## Sgpl1 – Sphingosine-1-phosphate lyase 1, Mus musculus (entries 1 to 209 of 418)

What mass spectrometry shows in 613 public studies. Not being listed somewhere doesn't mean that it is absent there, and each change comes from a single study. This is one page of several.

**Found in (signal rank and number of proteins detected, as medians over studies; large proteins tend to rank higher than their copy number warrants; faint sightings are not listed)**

  cortical thymic epithelial cells	#54 of 2900 (1 study)
  N9 microglia	#110 of 6300 (1 study)
  preosteoclasts	#200 of 5600 (1 study)
  IMG microglial cells	#280 of 7700 (2 studies, 240 to 320)
  macrophages	#250 of 5500 (2 studies, 220 to 280)
  spinal cord macrophages	#320 of 8400 (1 study)
  bone marrow-derived macrophages (Mus musculus with Mycobacterium avium)	#170 of 2100 (1 study)
  cultured microglia	#340 of 7000 (1 study)
  bone marrow-derived dendritic cells (Mus musculus with Murine coronavirus)	#210 of 2600 (1 study)
  lymph node fibroblastic reticular cells	#270 of 2800 (1 study)
  peritoneal mast cells	#350 of 4700 (1 study)
  bone marrow-derived macrophages	#300 of 3600 (13 studies, middle half 240 to 360)
  B16 cells	#400 of 5600 (1 study)
  Hoxb8-derived macrophages	#410 of 5100 (2 studies, 390 to 430)
  osteoclasts	#340 of 3400 (1 study)
  hepatoma cells	#600 of 8600 (1 study)
  cortical astrocytes	#400 of 3900 (2 studies, 190 to 620)
  pulmonary artery smooth muscle cells	#310 of 2200 (1 study)
  spermatogonia	#500 of 5900 (2 studies, 400 to 600)
  bone marrow-derived dendritic cells	#360 of 2900 (2 studies, 180 to 550)
  spermatocytes	#600 of 7000 (1 study)
  liver-recruited macrophages	#490 of 4600 (1 study)
  NSC-34 cells	#580 of 6300 (1 study)
  bone marrow inflammatory monocytes	#620 of 6700 (1 study)
  pancreatic islets	#580 of 5700 (6 studies, 350 to 1100)
  splenic red pulp macrophages	#630 of 6400 (1 study)
  adipose tissue	#640 of 6500 (1 study)
  microglia	#600 of 5600 (10 studies, middle half 420 to 700)
  paw skin	#690 of 6900 (2 studies, 650 to 730)
  alveolar macrophages	#540 of 4000 (1 study)
  spinal cord neural stem cells	#650 of 5400 (1 study)
  LLC cells	#660 of 5500 (1 study)
  embryo head	#780 of 7400 (1 study)
  peritoneal exudate cells	#630 of 4700 (1 study)
  small intestine	#710 of 6000 (2 studies, 660 to 760)
  J774A.1 cells	#710 of 5900 (1 study)
  mast cells	#750 of 6600 (1 study)
  colon epithelium (Mus musculus with Citrobacter rodentium)	#750 of 6300 (1 study)
  RAW264.7 cells	#670 of 5100 (4 studies, 540 to 1200)
  CD4+ T cells	#800 of 7100 (6 studies, 560 to 3200)
  cancer-associated fibroblasts	#700 of 5500 (1 study)
  lung neutrophils	#610 of 4000 (2 studies, 440 to 780)
  gastric epithelial cells	#650 of 4400 (1 study)
  MIN6 cells	#760 of 5600 (2 studies, 700 to 820)
  ML-1 cells	#850 of 7000 (1 study)
  intestinal villus	#330 of 1000 (1 study)
  small intestine epithelium	#680 of 4200 (2 studies, 400 to 960)
  spinal cord stem cell cultures	#730 of 4900 (1 study)
  fibroblasts	#840 of 6400 (2 studies, 440 to 1200)
  muscle satellite cells	#560 of 2700 (1 study)
  intestinal epithelial cells	#920 of 7300 (1 study)
  visceral adipose tissue	#1000 of 8700 (1 study)
  BV-2 cells	#840 of 6000 (5 studies, 530 to 1500)
  peritoneal macrophages	#910 of 6800 (1 study)
  tenocytes	#870 of 6200 (1 study)
  B16-F10 cells	#980 of 7400 (1 study)
  RAW264.7 cells (Mus musculus with Streptococcus suis)	#600 of 2800 (1 study)
  thymus	#1000 of 7800 (3 studies, 330 to 1800)
  immortalized macrophages	#690 of 3400 (2 studies, 620 to 760)
  C2C12 cells	#910 of 6100 (2 studies, 600 to 1200)
  subcutaneous adipose tissue	#1100 of 8700 (1 study)
  jejunum	#810 of 4500 (4 studies, 400 to 1700)
  MutuDC cells	#980 of 6400 (1 study)
  Y1 cells	#730 of 3400 (1 study)
  monocytic MDSCs	#540 of 1900 (1 study)
  KP-1 cells	#760 of 3600 (1 study)
  back skin dermis	#550 of 1900 (1 study)
  cortical cultures (Mus musculus with Human alphaherpesvirus 1)	#810 of 4100 (1 study)
  pericytes	#910 of 5000 (1 study)
  KPK cells	#780 of 3700 (1 study)
  spleen B cells	#1000 of 5900 (2 studies, 960 to 1000)
  reprogrammed hepatocytes	#810 of 3800 (1 study)
  RIL-175 cells	#570 of 1900 (1 study)
  colon epithelial cells	#900 of 4700 (5 studies, 640 to 1200)
  activated B cells	#1200 of 7800 (2 studies, 1000 to 1300)
  synovial fluid cells	#750 of 3100 (1 study)
  B cells	#1000 of 6000 (3 studies, 1000 to 2300)
  Neuro-2a cells	#980 of 5200 (4 studies, 520 to 1300)
  embryonic fibroblasts	#970 of 5000 (25 studies, middle half 780 to 1100)
  gonadal white adipocytes	#1200 of 7600 (1 study)
  Hoxb8-derived neutrophils	#860 of 3900 (1 study)
  lung adenocarcinoma cells	#1000 of 5500 (1 study)
  ear dermis	#620 of 2000 (1 study)
  T cells	#1000 of 5100 (4 studies, 870 to 2800)
  LM3 cells	#1100 of 5800 (1 study)
  3T3-L1 adipocytes	#780 of 3000 (1 study)
  granulosa cells	#830 of 3200 (1 study)
  MH22a cells	#1200 of 6300 (1 study)
  ileum	#930 of 3800 (2 studies, 630 to 1200)
  marginal zone B cells	#1100 of 4900 (1 study)
  splenic marginal zone B cells	#1100 of 4900 (1 study)
  embryo	#1200 of 5700 (1 study)
  cortical cultures	#1000 of 4200 (1 study)
  dorsal root ganglion	#1400 of 7900 (3 studies, 1300 to 1600)
  anterior presomitic mesoderm	#1400 of 7500 (1 study)
  bone marrow monocytes	#1000 of 4100 (1 study)
  intestine	#1200 of 6000 (4 studies, 540 to 2000)
  sciatic nerve	#1300 of 6700 (4 studies, 990 to 1900)
  natural killer cells	#1100 of 4600 (2 studies, 980 to 1200)
  primary myoblasts	#1200 of 5000 (2 studies, 490 to 1800)
  EpH4 cells	#700 of 1800 (1 study)
  NIH-3T3 cells	#1100 of 4600 (8 studies, middle half 950 to 1200)
  posterior presomitic mesoderm	#1400 of 7400 (1 study)
  MEF cells	#1200 of 5100 (1 study)
  kidney abscess (Mus musculus with Staphylococcus aureus)	#790 of 2100 (1 study)
  brown adipose tissue	#1100 of 4300 (11 studies, middle half 1000 to 1600)
  muscle stem cells	#1300 of 5900 (2 studies, 1300 to 1400)
  pancreatic cancer cells	#1500 of 7100 (1 study)
  podocytes	#1300 of 5500 (2 studies, 1200 to 1400)
  intestinal organoids	#1200 of 4600 (3 studies, 1000 to 1200)
  immortalized bone marrow-derived macrophages	#1200 of 4200 (4 studies, 440 to 3400)
  somites	#1600 of 7500 (1 study)
  hepatocytes	#1300 of 4900 (4 studies, 650 to 1700)
  calvarial osteoblasts	#1300 of 4800 (1 study)
  GT1-7 cells	#1100 of 3700 (1 study)
  epididymal white adipose tissue	#1400 of 5500 (4 studies, 1200 to 2300)
  aortic arch	#760 of 1700 (1 study)
  Hepa 1-6 cells	#1500 of 6100 (2 studies, 1100 to 1800)
  tendon	#1100 of 3600 (1 study)
  ovary	#1600 of 6900 (2 studies, 1500 to 1700)
  cortex	#1500 of 6700 (1 study)
  pancreas	#1600 of 7000 (3 studies)
  bone marrow neutrophils	#1200 of 4000 (3 studies, 620 to 1800)
  cortical GFP-negative cells	#1200 of 3900 (2 studies, 1100 to 1400)
  dorsal root ganglion macrophages	#840 of 1900 (1 study)
  embryonic cerebral cortex	#1500 of 6200 (2 studies, 1100 to 1900)
  forebrain excitatory neurons	#1300 of 4700 (1 study)
  Paneth cells	#1300 of 4600 (1 study)
  Paneth cells (Mus musculus with Salmonella enterica)	#1300 of 4600 (1 study)
  CLU177 cells	#1300 of 4100 (1 study)
  lineage-negative bone marrow cells	#1300 of 4000 (1 study)
  liver	#1400 of 4800 (85 studies, middle half 1100 to 1700)
  spleen	#1600 of 6300 (12 studies, middle half 1200 to 2100)
  Pfa1 cells	#1300 of 4100 (1 study)
  alveolar type 2 cells	#1200 of 3700 (1 study)
  brain endothelial cells	#1300 of 4300 (5 studies, 1000 to 2600)
  bone marrow	#1400 of 4400 (4 studies, 1200 to 1800)
  Th17 cells	#1400 of 4600 (2 studies, 1200 to 1600)
  back skin	#1200 of 3600 (1 study)
  thoracic aorta	#1800 of 7900 (1 study)
  MPC3 cells	#1000 of 2500 (1 study)
  γδT17 cells	#1600 of 6100 (1 study)
  primary hepatocytes	#1500 of 4900 (2 studies)
  small cell lung cancer cells	#1600 of 5700 (1 study)
  diaphragm	#1600 of 6100 (1 study)
  blood basophils	#1300 of 3700 (1 study)
  BMA3.1A7 cells	#1600 of 5500 (1 study)
  AML12 cells	#1400 of 4100 (3 studies, 1300 to 1400)
  blood myeloid cells	#1700 of 6000 (1 study)
  cortical neurons (Mus musculus with West Nile virus)	#1500 of 4800 (1 study)
  distal colon	#1700 of 6000 (1 study)
  mesangial cells	#1300 of 3500 (1 study)
  kidney	#1700 of 5800 (20 studies, middle half 1200 to 2300)
  cortical neurons	#1700 of 5800 (6 studies, 1300 to 3200)
  proximal colon	#1700 of 5900 (1 study)
  kidney glomerulus	#2100 of 8800 (1 study)
  pluripotent stem cells	#1900 of 7000 (1 study)
  skin fibroblasts	#1600 of 5400 (1 study)
  skin	#1100 of 2600 (4 studies, 830 to 1400)
  AML cells	#1700 of 5600 (1 study)
  TtT/GF cells	#1000 of 2000 (1 study)
  cecal submucosal edema	#1000 of 2100 (1 study)
  glomerulus	#1500 of 4100 (2 studies, 1200 to 1800)
  astrocytes	#1900 of 6800 (2 studies, 550 to 3300)
  naive CD8+ T cells	#1600 of 4700 (2 studies)
  gonadal adipose tissue	#1900 of 6400 (1 study)
  lung tumor	#1600 of 5000 (2 studies, 760 to 2500)
  tail tendon	#1100 of 2300 (1 study)
  sperm	#1600 of 4600 (2 studies, 1500 to 1700)
  gastruloids	#1700 of 5000 (1 study)
  CD8+ T cells	#1900 of 6700 (11 studies, middle half 1700 to 2700)
  nucleus pulposus	#1500 of 4300 (1 study)
  head	#1800 of 5800 (1 study)
  forebrain	#2100 of 7600 (1 study)
  inhibitory forebrain neurons	#1500 of 3800 (1 study)
  hematopoietic progenitor cells	#1900 of 6600 (1 study)
  stomach	#2100 of 7700 (3 studies, 1700 to 2400)
  neuroblastoma tumor	#2200 of 8200 (2 studies, 2000 to 2400)
  lymph node T cells	#2000 of 7000 (1 study)
  lung fibroblasts	#2100 of 7100 (1 study)
  cecum	#1600 of 4200 (1 study)
  lung	#1900 of 5800 (17 studies, middle half 1400 to 2300)
  liver sinusoidal endothelial cells	#2000 of 6500 (1 study)
  glomeruli	#2500 of 9700 (1 study)
  embryonic stem cells	#1800 of 4900 (26 studies, middle half 1300 to 2000)
  C2C12 myotubes	#1500 of 3700 (4 studies, 740 to 2200)
  Th2 cells	#2200 of 7200 (2 studies, 1200 to 3200)
  kidney (Mus musculus with Mouse kidney parvovirus)	#1200 of 2100 (1 study)
  forepaw	#1500 of 3500 (1 study)
  aorta	#1700 of 4200 (2 studies, 1300 to 2100)
  hippocampal neurons	#2300 of 7300 (2 studies, 1700 to 2800)
  blastocyst	#1900 of 5100 (2 studies, 1400 to 2500)
  E0771 cells	#2100 of 6000 (1 study)
  subcutaneous white adipose tissue	#2100 of 6100 (3 studies, 2000 to 2700)
  NCU10K cells	#1700 of 3600 (1 study)
  hypothalamus	#2400 of 7100 (2 studies, 1400 to 3400)
  neocortex	#2100 of 5100 (1 study)
  abscess interface (Mus musculus with Staphylococcus aureus)	#1400 of 2200 (1 study)
  mini-oocytes	#2300 of 6000 (1 study)
  olfactory bulb	#2100 of 5200 (2 studies, 1200 to 2900)
  submandibular gland	#1800 of 3900 (1 study)
  large intestine	#2500 of 7300 (1 study)
  late 2-cell embryo	#2100 of 5200 (2 studies, 1900 to 2300)
  neural stem cells	#1900 of 4000 (3 studies, 740 to 2100)
  colon	#1800 of 3700 (10 studies, middle half 1600 to 1900)
  heart left ventricle	#2100 of 5000 (3 studies, 1500 to 2400)
  cortico-hippocampal neurons	#1800 of 3800 (1 study)
  CGR8 cells	#2300 of 6000 (1 study)
  mIMCD-3 cells	#2100 of 5100 (2 studies, 810 to 3500)